**DNAJB1 DnaJ heat shock protein family (Hsp40) member B1, Gallus gallus [A0A3Q2UAA1]**

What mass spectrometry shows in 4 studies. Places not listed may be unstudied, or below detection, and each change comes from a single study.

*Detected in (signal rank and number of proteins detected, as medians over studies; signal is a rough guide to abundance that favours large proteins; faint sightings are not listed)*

  DT40 cells: #650 of 4100 (1 study)
  embryonic fibroblasts: #990 of 2300 (1 study)
  brain: #1800 of 6300 (1 study)
  liver: #3700 of 5300 (1 study)

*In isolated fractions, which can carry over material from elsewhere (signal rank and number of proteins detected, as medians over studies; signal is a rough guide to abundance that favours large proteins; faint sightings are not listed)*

  DT40 cells, chromatin: #440 of 4200 (1 study)